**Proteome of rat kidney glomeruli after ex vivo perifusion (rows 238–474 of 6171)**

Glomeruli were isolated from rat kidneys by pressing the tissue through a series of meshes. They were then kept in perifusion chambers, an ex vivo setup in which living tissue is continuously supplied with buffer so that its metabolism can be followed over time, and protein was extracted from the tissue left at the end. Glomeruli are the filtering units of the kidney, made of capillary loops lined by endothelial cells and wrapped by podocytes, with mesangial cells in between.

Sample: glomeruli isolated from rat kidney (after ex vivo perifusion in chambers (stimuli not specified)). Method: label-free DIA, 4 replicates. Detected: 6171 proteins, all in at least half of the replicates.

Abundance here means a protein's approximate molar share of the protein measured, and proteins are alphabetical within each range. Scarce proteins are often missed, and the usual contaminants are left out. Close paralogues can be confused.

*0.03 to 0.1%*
- Acaa2 3-ketoacyl-CoA thiolase, mitochondrial
- Acads Short-chain specific acyl-CoA dehydrogenase, mitochondrial
- Acadvl Very long-chain specific acyl-CoA dehydrogenase, mitochondrial
- Acot2 Acyl-coenzyme A thioesterase 2, mitochondrial
- Acss1 Acetyl-coenzyme A synthetase
- Actr3 Actin-related protein 3
- Acy1a Aminoacylase-1A
- Ada Adenosine deaminase
- Ahcy Adenosylhomocysteinase
- Aif1l Allograft inflammatory factor 1-like
- Aifm1 Apoptosis-inducing factor 1, mitochondrial
- Akr7a2 Aflatoxin B1 aldehyde reductase member 2
- Alb Albumin
- Amacr Alpha-methylacyl-CoA racemase
- Amt Aminomethyltransferase
- Anxa3 Annexin A3
- Anxa4 Annexin A4
- Anxa6 Annexin A6
- Apmap Adipocyte plasma membrane-associated protein
- Arhgdia Rho GDP-dissociation inhibitor 1
- Arpc1b Actin-related protein 2/3 complex subunit 1B
- Atp6v1a H(+)-transporting two-sector ATPase
- Auh Methylglutaconyl-CoA hydratase, mitochondrial
- Bcam Basal cell adhesion molecule
- Ca2 Carbonic anhydrase 2
- Cald1 Non-muscle caldesmon
- Cct3 T-complex protein 1 subunit gamma
- Cct6a T-complex protein 1 subunit zeta
- Cd200 OX-2 membrane glycoprotein
- Cfl1 Cofilin-1
- Chchd3 Coiled-coil-helix-coiled-coil-helix domain containing 3
- Chdh Choline dehydrogenase, mitochondrial
- Cisd3 CDGSH iron sulfur domain 3
- Clic5 Chloride intracellular channel protein 5
- Cltc Clathrin heavy chain 1
- Cnn3 Calponin-3
- Coa3 Cytochrome c oxidase assembly factor 3
- Col18a1 Collagen type XVIII alpha 1 chain
- Col6a3 Collagen type VI alpha 3 chain
- Comt Catechol O-methyltransferase
- Cotl1 Coactosin-like protein
- Cox7a2l Cytochrome c oxidase subunit 7A2 like
- Crip1 Cysteine-rich protein 1
- Csrp1 Cysteine and glycine-rich protein 1
- Cyb5b Cytochrome b5 type B
- Cyb5r3 NADH-cytochrome b5 reductase 3
- Decr1 2,4-dienoyl-CoA reductase [(3E)-enoyl-CoA-producing], mitochondrial
- Des Desmin
- Dhrs4 Dehydrogenase/reductase SDR family member 4
- Dlat Dihydrolipoyllysine-residue acetyltransferase component of pyruvate dehydrogenase complex, mitochondrial
- Dpep1 Dipeptidase 1
- Eef2 Elongation factor 2
- Ephx1 Epoxide hydrolase 1
- Etfdh Electron transfer flavoprotein-ubiquinone oxidoreductase, mitochondrial
- Ethe1 ETHE1, persulfide dioxygenase
- Ezr Ezrin
- Fahd1 Oxaloacetate tautomerase FAHD1, mitochondrial
- Fahd2a Oxaloacetate tautomerase Fahd2a, mitochondrial
- Fbn1 Fibrillin 1
- Fbp1 Fructose-1,6-bisphosphatase 1
- Fgb Fibrinogen beta chain
- Fgg Fibrinogen gamma chain
- Fkbp2 peptidylprolyl isomerase
- Flna Filamin A
- Flot1 Flotillin-1
- Fn1 Fibronectin
- Fus Fus RNA binding protein
- Ggt1 Glutathione hydrolase 1 proenzyme
- Gnai2 Guanine nucleotide-binding protein G(i) subunit alpha-2
- Gng12 Guanine nucleotide-binding protein subunit gamma
- Gpx1 Glutathione peroxidase 1
- Gsn Gelsolin
- Gstz1 Maleylacetoacetate isomerase
- H1-4 Histone H1.4
- Hmgb2 High mobility group protein B2
- Hnrnpu Heterogeneous nuclear ribonucleoprotein U
- Hp1bp3 Heterochromatin protein 1-binding protein 3
- Hsd17b4 Peroxisomal multifunctional enzyme type 2
- Icam2 Intercellular adhesion molecule 2
- Idh1 Isocitrate dehydrogenase [NADP] cytoplasmic
- Idh3B Isocitrate dehydrogenase [NAD] subunit beta, mitochondrial
- Ilk Scaffold protein ILK
- Kgd4 Mitochondrial ribosomal protein S36
- Lamb1 Laminin subunit beta 1
- Lasp1 LIM and SH3 domain protein 1
- Ldha L-lactate dehydrogenase A chain
- Ldhb L-lactate dehydrogenase B chain
- Lmnb1 Lamin-B1
- Lpp Lipoma-preferred partner homolog
- Lrp2 Low-density lipoprotein receptor-related protein 2
- Macroh2a1 Core histone macro-H2A.1
- Marcks Myristoylated alanine-rich C-kinase substrate
- Mfap2 Microfibril associated protein 2
- Mfge8 Lactadherin
- Mfsd4b Sodium-dependent glucose transporter 1
- Mpc1 Mitochondrial pyruvate carrier 1
- Mpc2 Mitochondrial pyruvate carrier 2
- Myh10 Myosin-10
- Myl9 Myosin regulatory light polypeptide 9
- Myo1d Unconventional myosin-Id
- Myof Myoferlin
- Napsa Napsin A aspartic peptidase
- Ndrg1 Protein NDRG1
- Ndufa2 NADH dehydrogenase [ubiquinone] 1 alpha subcomplex subunit 2
- Ndufa5 NADH dehydrogenase [ubiquinone] 1 alpha subcomplex subunit 5
- Ndufa6 NADH dehydrogenase [ubiquinone] 1 alpha subcomplex subunit 6
- Ndufa9 NADH dehydrogenase [ubiquinone] 1 alpha subcomplex subunit 9, mitochondrial
- Ndufb3 NADH dehydrogenase [ubiquinone] 1 beta subcomplex subunit 3
- Ndufb8 NADH dehydrogenase [ubiquinone] 1 beta subcomplex subunit 8, mitochondrial
- Ndufs1 NADH-ubiquinone oxidoreductase 75 kDa subunit, mitochondrial
- Ndufs3 NADH dehydrogenase [ubiquinone] iron-sulfur protein 3, mitochondrial
- Ndufs4 NADH dehydrogenase [ubiquinone] iron-sulfur protein 4, mitochondrial
- Ndufs6 NADH:ubiquinone oxidoreductase subunit S6-like 1
- Ndufs8 NADH dehydrogenase [ubiquinone] iron-sulfur protein 8, mitochondrial
- Nit2 Omega-amidase NIT2
- Npm1 Nucleophosmin
- Nras GTPase NRas
- Oat Ornithine aminotransferase, mitochondrial
- P11517 Hemoglobin subunit beta-2
- Pdia6 Protein disulfide-isomerase A6
- Pdzk1 Na(+)/H(+) exchange regulatory cofactor NHE-RF3
- Pfn1 Profilin-1
- Pgk1 Phosphoglycerate kinase 1
- Pgrmc1 Membrane-associated progesterone receptor component 1
- Pkm Pyruvate kinase PKM
- Plet1 Placenta-expressed transcript 1 protein
- Pls3 Plastin-3
- Pnp Purine nucleoside phosphorylase
- Ppfibp1 PPFIA binding protein 1
- Prdx5 Peroxiredoxin-5, mitochondrial
- Prdx6 Peroxiredoxin-6
- Prkcsh Glucosidase 2 subunit beta
- Psme1 Proteasome activator complex subunit 1
- Ptma Prothymosin alpha
- Ptms Parathymosin
- Pyroxd2 Pyridine nucleotide-disulfide oxidoreductase domain-containing protein 2
- Rab10 Ras-related protein Rab-10
- Rab1b Ras-related protein Rab-1B
- Rab5a Ras-related protein Rab-5A
- Rab7a Ras-related protein Rab-7a
- Rala Ras-related protein Ral-A
- Ran GTP-binding nuclear protein Ran
- Rap1a Ras-related protein Rap-1A
- Rpl10 Large ribosomal subunit protein uL16
- Rpl10a Large ribosomal subunit protein uL1
- Rpl12 Large ribosomal subunit protein uL11
- Rpl13a Large ribosomal subunit protein uL13
- Rpl14 Large ribosomal subunit protein eL14
- Rpl15 Large ribosomal subunit protein eL15
- Rpl18a Large ribosomal subunit protein eL20
- Rpl19 Large ribosomal subunit protein eL19
- Rpl22 Large ribosomal subunit protein eL22
- Rpl23 Large ribosomal subunit protein uL14
- Rpl26 Large ribosomal subunit protein uL24
- Rpl27 Large ribosomal subunit protein eL27
- Rpl28 Large ribosomal subunit protein eL28
- Rpl3 Large ribosomal subunit protein uL3
- Rpl34 Large ribosomal subunit protein eL34
- Rpl36 Large ribosomal subunit protein eL36
- Rpl7 Large ribosomal subunit protein uL30
- Rpl7a Large ribosomal subunit protein eL8
- Rpn1 Dolichyl-diphosphooligosaccharide--protein glycosyltransferase subunit 1
- Rps13 Small ribosomal subunit protein uS15
- Rps15 Small ribosomal subunit protein uS19
- Rps15a Small ribosomal subunit protein uS8
- Rps19 Small ribosomal subunit protein eS19
- Rps23 Small ribosomal subunit protein uS12
- Rps3a Small ribosomal subunit protein eS1
- Rps7 Small ribosomal subunit protein eS7
- Rps8 Small ribosomal subunit protein eS8
- Rpsa Small ribosomal subunit protein uS2
- Rras Ras-related protein R-Ras
- Rras2 RAS related 2
- Sfpq Splicing factor proline and glutamine rich
- Shmt2 Serine hydroxymethyltransferase
- Slc25a10 Mitochondrial dicarboxylate carrier
- Slc25a11 Mitochondrial 2-oxoglutarate/malate carrier protein
- Slc25a13 Electrogenic aspartate/glutamate antiporter SLC25A13, mitochondrial
- Slc25a20 Mitochondrial carnitine/acylcarnitine carrier protein
- Slc25a4 ADP/ATP translocase 1
- Slc3a1 Amino acid transporter heavy chain SLC3A1
- Slc3a2 Amino acid transporter heavy chain SLC3A2
- Slc4a4 Electrogenic sodium bicarbonate cotransporter 1
- Sncg Gamma-synuclein
- Snrpd2 Small nuclear ribonucleoprotein Sm D2
- Srsf1 Serine/arginine-rich splicing factor 1
- Sub1 Activated RNA polymerase II transcriptional coactivator p15
- Suclg1 Succinate--CoA ligase [ADP/GDP-forming] subunit alpha, mitochondrial
- Tkt Transketolase
- Tln1 Talin 1
- Tmed10 Transmembrane emp24 domain-containing protein 10
- Tmlhe Trimethyllysine dioxygenase, mitochondrial
- Tmod2 Tropomodulin-2
- Tubb4b Tubulin beta-4B chain
- Ube2l3 E2 ubiquitin-conjugating enzyme
- Uqcr10 Complex III subunit 9
- Uqcrh Cytochrome b-c1 complex subunit 6, mitochondrial
- Vil1 Villin-1

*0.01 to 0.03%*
- Acsf2 Medium-chain acyl-CoA ligase ACSF2, mitochondrial
- Aldh9a1 4-trimethylaminobutyraldehyde dehydrogenase
- Ap2m1 AP-2 complex subunit mu
- Arf6 ADP-ribosylation factor 6
- Arpc5 Actin-related protein 2/3 complex subunit 5
- Arpc5l Actin-related protein 2/3 complex subunit 5-like protein
- B2m Beta-2-microglobulin
- Bckdha 2-oxoisovalerate dehydrogenase subunit alpha, mitochondrial
- Bphl Biphenyl hydrolase like
- C4bpa C4b-binding protein alpha chain
- Dpysl2 Dihydropyrimidinase-related protein 2
- Fga Fibrinogen alpha chain
- Hnrnpa1 Heterogeneous nuclear ribonucleoprotein A1
- Hnrnpk Heterogeneous nuclear ribonucleoprotein K
- Idh3g Isocitrate dehydrogenase [NAD] subunit gamma 1, mitochondrial
- Itga8 Integrin subunit alpha 8
- Lama1 Laminin subunit alpha 1
- Lmnb2 Lamin B2
- Mccc2 Methylcrotonoyl-CoA carboxylase beta chain, mitochondrial
- Mt-nd5 NADH-ubiquinone oxidoreductase chain 5
- Myo6 Unconventional myosin-VI
- Ndufa10 NADH dehydrogenase [ubiquinone] 1 alpha subcomplex subunit 10, mitochondrial
- Nme3 Nucleoside diphosphate kinase
- Nphs1 Nephrin
- Pdgfrb Platelet-derived growth factor receptor beta
- Pebp1 Phosphatidylethanolamine-binding protein 1
- Pgam1 Phosphoglycerate mutase 1
- Pgm3 Phosphoacetylglucosamine mutase
- Rab6a Ras-related protein Rab-6A
- Rpl11 Large ribosomal subunit protein uL5
- Rsu1 Ras suppressor protein 1
- Septin11 Septin-11
- Sult1c2 Sulfotransferase 1C2
- Taldo1 Transaldolase
- Tbca Tubulin-specific chaperone A
- Tcp1 T-complex protein 1 subunit alpha
- Timm9 Mitochondrial import inner membrane translocase subunit Tim9
- Tpi1 Triosephosphate isomerase
- Vapa Vesicle-associated membrane protein-associated protein A